Vacuolar cation-chloride cotransporter 1 (VHC1), Saccharomyces cerevisiae

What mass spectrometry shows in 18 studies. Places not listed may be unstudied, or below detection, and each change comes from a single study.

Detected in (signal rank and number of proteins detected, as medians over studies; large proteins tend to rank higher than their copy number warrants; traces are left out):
cultured cells; #2500 of 3800 (5 studies, 1900 to 2600)

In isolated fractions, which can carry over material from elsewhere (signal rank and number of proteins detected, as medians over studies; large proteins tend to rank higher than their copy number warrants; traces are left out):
cultured cells, vacuolar membrane; #210 of 2600 (1 study)
cultured cells, ER membranes, Elo3 immunoisolation; #220 of 2100 (1 study)
cultured cells, ER membranes, Rtn1 immunoisolation; #240 of 2300 (1 study)
cultured cells, vacuoles; #430 of 2000 (2 studies, 390 to 480)
cultured cells, carbonate-washed membranes; #740 of 2900 (1 study)

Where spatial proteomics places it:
vacuole; yeast cells

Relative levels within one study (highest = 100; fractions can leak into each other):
fractions of cultured cells: carbonate-washed membranes 100, ER membranes, Rtn1 immunoisolation 83, crude membranes 42, whole 16

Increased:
nitrogen limitation (C/N 30) vs carbon limitation — Saccharomyces cerevisiae chemostat cultures at dilution rate 0.2 per hour — 2.1-fold (n=2)
nitrogen limitation (C/N 50) vs carbon limitation — Saccharomyces cerevisiae chemostat cultures at dilution rate 0.2 per hour — 2.1-fold (n=2)
nitrogen limitation (C/N 115) vs carbon limitation — Saccharomyces cerevisiae chemostat cultures at dilution rate 0.2 per hour — 2.2-fold (n=2)

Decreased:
atg13 deletion vs wild type, both under nitrogen starvation — Saccharomyces cerevisiae W303-derived yeast cells — 2-fold (n=3)
atg13 pho81 double deletion vs wild type, both under nitrogen starvation — Saccharomyces cerevisiae W303-derived yeast cells — 2-fold (n=3)
37 °C vs 23 °C in wild type — mitochondria isolated from Saccharomyces cerevisiae YPH499 cells — 1.6-fold (n=4)

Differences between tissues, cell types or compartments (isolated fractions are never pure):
Elo3-isolated ER membranes vs whole cell lysate — Saccharomyces cerevisiae cells expressing Elo3 bait grown in SCD complete medium — 18-fold higher (n=3)
Rtn1-isolated ER membranes vs whole cell lysate — Saccharomyces cerevisiae cells expressing Rtn1 bait grown in SCD complete medium — 15-fold higher (n=3)

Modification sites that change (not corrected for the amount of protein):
S1028 phosphorylation (P38329): rapamycin for 1 h vs untreated, in npr1 deletion cells — Saccharomyces cerevisiae cells grown in synthetic dextrose complete medium — 1.5-fold lower (n=3)
S1032 phosphorylation (P38329): nitrogen starvation vs exponential growth, wild type — Saccharomyces cerevisiae wild-type cells grown in synthetic dextrose complete medium — 3.3-fold higher (n=6)
S34 phosphorylation (P38329): PKA inhibitor vs untreated, in exponential growth — Saccharomyces cerevisiae cells grown in SD medium — 2.4-fold lower (n=3)
S34 phosphorylation (P38329): 8 days of starvation vs exponential growth, both untreated — Saccharomyces cerevisiae cells grown in SD medium — quantified only in exponential untreated (n=3)
S34 phosphorylation (P38329): starvation vs exponential growth — Saccharomyces cerevisiae BY4741 cells — 2.7-fold lower (n=2)
S674 phosphorylation (P38329): nitrogen starvation vs exponential growth, wild type — Saccharomyces cerevisiae wild-type cells grown in synthetic dextrose complete medium — 1.9-fold lower (n=6)
S870 phosphorylation (P38329): rapamycin for 1 h vs untreated, in npr1 deletion cells — Saccharomyces cerevisiae cells grown in synthetic dextrose complete medium — 3-fold lower (n=3)
S870 phosphorylation (P38329): PKA inhibitor vs untreated, in exponential growth — Saccharomyces cerevisiae cells grown in SD medium — 2.5-fold lower (n=3)
S870 phosphorylation (P38329): 8 days of starvation vs exponential growth, both untreated — Saccharomyces cerevisiae cells grown in SD medium — 19-fold lower (n=3)
S870 phosphorylation (P38329): nitrogen starvation vs exponential growth, wild type — Saccharomyces cerevisiae wild-type cells grown in synthetic dextrose complete medium — 2.4-fold lower (n=6)
S870 phosphorylation (P38329): starvation vs exponential growth — Saccharomyces cerevisiae BY4741 cells — 10-fold lower (n=2)
S897 phosphorylation (P38329): nitrogen starvation vs exponential growth, wild type — Saccharomyces cerevisiae wild-type cells grown in synthetic dextrose complete medium — 6.2-fold lower (n=6)
S915 phosphorylation (P38329): starvation vs exponential growth — Saccharomyces cerevisiae BY4741 cells — 2.1-fold lower (n=2)
S918 phosphorylation (P38329): starvation vs exponential growth — Saccharomyces cerevisiae BY4741 cells — 4.9-fold lower (n=2)
S951 phosphorylation (P38329): nitrogen starvation vs exponential growth, wild type — Saccharomyces cerevisiae wild-type cells grown in synthetic dextrose complete medium — 2.1-fold lower (n=6)
S975 phosphorylation (P38329): rapamycin for 1 h vs untreated, in npr1 deletion cells — Saccharomyces cerevisiae cells grown in synthetic dextrose complete medium — 2.3-fold higher (n=3)
S975 phosphorylation (P38329): nitrogen starvation vs exponential growth, wild type — Saccharomyces cerevisiae wild-type cells grown in synthetic dextrose complete medium — 6.2-fold higher (n=6)
T888 phosphorylation (P38329): rapamycin for 1 h vs untreated, in npr1 deletion cells — Saccharomyces cerevisiae cells grown in synthetic dextrose complete medium — 32-fold lower (n=3)
T888 phosphorylation (P38329): nitrogen starvation vs exponential growth, wild type — Saccharomyces cerevisiae wild-type cells grown in synthetic dextrose complete medium — 17-fold lower (n=6)
T978 phosphorylation (P38329): nitrogen starvation vs exponential growth, wild type — Saccharomyces cerevisiae wild-type cells grown in synthetic dextrose complete medium — 11-fold higher (n=6)